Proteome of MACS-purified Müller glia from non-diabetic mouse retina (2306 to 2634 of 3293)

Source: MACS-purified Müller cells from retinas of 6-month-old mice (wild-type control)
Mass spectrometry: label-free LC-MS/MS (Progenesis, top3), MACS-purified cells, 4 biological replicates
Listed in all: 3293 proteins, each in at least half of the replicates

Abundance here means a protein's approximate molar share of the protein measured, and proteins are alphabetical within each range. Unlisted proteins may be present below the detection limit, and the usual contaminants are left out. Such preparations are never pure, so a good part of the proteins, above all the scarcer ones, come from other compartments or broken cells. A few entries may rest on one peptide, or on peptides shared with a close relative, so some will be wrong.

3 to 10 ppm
0610009B22RIK; 1700052N19RIK; 1810026J23RIK; ABCB6; ACAA1B; ACBD3; ACBD5; ACY3; AIMP2; AIPL1; ALDH18A1; ALG14; ALOX5; AMT; ANK1; Ankrd42 (ANKRD42); AP3B1; APOE; APPL1; AQP5; Arhgap5 (ARHGAP5); Arhgef9 (ARHGEF9); ARMC1; ATAD2; Atcay (ATCAY).
ATG2B; ATG5; ATP10B; ATP13A1; ATP2C1; ATRN; AW549877 protein (AW549877) from Phodopus roborovskii; BCAT2; Cacna1a (CACNA1A); CAML; CAPN5; Capns1 (CAPNS1); CBX3; Coiled-coil domain-containing protein (CCDC132) from Trichinella papuae; CCDC73; CCND3; CCZ1; CGN; CHAT; CLVS1; CMBL; CML1; CNOT1; CORO1A; CORO7.
CRB1; Cryaa (CRYAA); CSNK1A1; CSNK1D; Ctdspl2 (CTDSPL2); Ctnna3 (CTNNA3); CTPS; CTSA; CUTA; D230025D16RIK; DBT; DCLK1; DCLK2; DCXR; DDX42; DGAT1; DHRS13; DHRS7B; DHX36; Dnajb12 (DNAJB12); DOLK; Dpagt1 (DPAGT1); DPM2; DSCR3; EIF3F.
EIF3K; Elovl4 (ELOVL4); EMC8; EML3; ENPP4; EPB4.1L1; ESYT1; ESYT2; EXOG; FAAH; FADS1; FADS2; Prostamide/prostaglandin F synthase (FAM213B) from Iconisemion striatum; FAM63A; FBXO3; FLAD1; Galnt7 (GALNT7); GBA2; GCAT; GLRA2; GLRB; Gm10053 protein (Gm10053) from Phodopus roborovskii; Non-histone chromosomal protein HMG-17 (Gm10282) from Phodopus roborovskii; GM10696; GM11744.
GM6569; GMDS; GOSR2; GPR180; GRIA1; GRID2; GUCA1A; GUCY1A2; HACL1; HARS2; HDAC11; HDAC2; HDHD3; HGS; HINT2; Hnrnpul1 (HNRNPUL1); Hpcal4 (HPCAL4); HSPA2; I830012O16RIK; IARS; IBA57; IGF1R; IGSF21; Iqsec1 (IQSEC1); Iqsec2 (IQSEC2).
ITGA2; JTB; KCNA2; KCTD16; KHK; KIF2A; KRT18; L7RN6; LARS2; LCMT1; Leprot (LEPROT); LETM2; LRRC24; LRRC57; LYAR; MARK2; MAT2B; MCTS1; Metap2 (METAP2); Mettl9 (METTL9); MFSD10; MICU3; MINK1; MPP6; MRS2.
MSI2; MTMR7; MTMR9; MVP; MYH11; MYO9B; NAA15; Nampt (NAMPT); Ndufaf1 (NDUFAF1); Ndufaf3 (NDUFAF3); Ndufaf4 (NDUFAF4); NEK7; NFIC; NHP2L1; Nisch (NISCH); NLN; NT5C3; NT5DC3; NT5M; Nudcd3 (NUDCD3); NUDT14; NUP155; NUP205; NXN; OBFC1.
PAM16; Papss1 (PAPSS1); Papss2 (PAPSS2); PBDC1; PCMT1; PCYT2; PDDC1; PEF1; PEX3; Pfkfb2 (PFKFB2); PGAM5; PGAP1; PHKA1; PIGS; PIGU; PISD; PLCB3; PLCH2; Plekha7 (PLEKHA7); Plekho2 (PLEKHO2); Plscr4 (PLSCR4); Plxna1 (PLXNA1); Ppfia2 (PPFIA2); PPP2R5B; PRDX4.
PREX2; Prkaa2 (PRKAA2); Prkag1 (PRKAG1); PRPF4B; Prune (PRUNE); PSIP1; PSMB8; PTPN9; PTTG1IP; PYCR2; Pycrl (PYCRL); RAB28; RAB3GAP1; RAB4B; Rabgap1 (RABGAP1); Rabggtb (RABGGTB); RABL6; RAD21; Rangap1 (RANGAP1); RAP2B; Rapgef6 (RAPGEF6); RBBP5; Renbp (RENBP); RGS9BP; RMDN3.
RNF170; RPL21; RPL24; RPL37A; RPS23; RPS6KA5; Rraga (RRAGA); Rundc3a (RUNDC3A); SARS2; SAT2; Scamp2 (SCAMP2); Scamp3 (SCAMP3); Scamp4 (SCAMP4); SCN10A; SCYL2; SEC11C; SEC13; SEC23IP; SEC24B; SEC63; SETD3; SF3B4; SGIP1; Sh3bgrl (SH3BGRL); SH3GLB2.
SIPA1L1; SLC11A2; SLC25A15; SLC25A21; SLC25A29; SLC25A35; SLC25A36; SLC25A44; SLC27A4; SLC29A2; SLC35A3; SLC35A4; SLC35F1; SLC6A7; SLC7A14; SLK; SMDT1; SMPD3; SNX3; SNX9; SORT1; SPHK1; Spryd4 (SPRYD4); SRI; SRP54A.
SRR; Steap3 (STEAP3); STIM1; STIP1; STX4A; Stxbp5 (STXBP5); SUGT1; SUOX; SYT6; Tagln3 (TAGLN3); TBCD; TBL2; Tecpr1 (TECPR1); Tectb (TECTB); TLCD1; TMED1; TMED5; Transmembrane protein 141 (Tmem141) from Peromyscus maniculatus; Transmembrane protein 177 (TMEM177) from Nothobranchius rachovii; Transmembrane protein 201 isoform X1 (TMEM201) from Panthera pardus; TM222 protein (Tmem222) from Larus smithsonianus; TMEM38A; TMEM47; TMEM70; TMEM9B.
TMOD2; TOMM7; Tonsl (TONSL); TPBG; TPM3; TRA2A; Trappc6b (TRAPPC6B); TTC39C; UBA6; UBE2Z; UBR1; UBXN8; UCHL5; UCK1; UFL1; UFSP2; UMPS; USP39; VAC14; VPS16; VPS53; WDR26; WDR37; WDR44; WWOX.
XPR1; YME1L1; ZBTB41; ZFP365.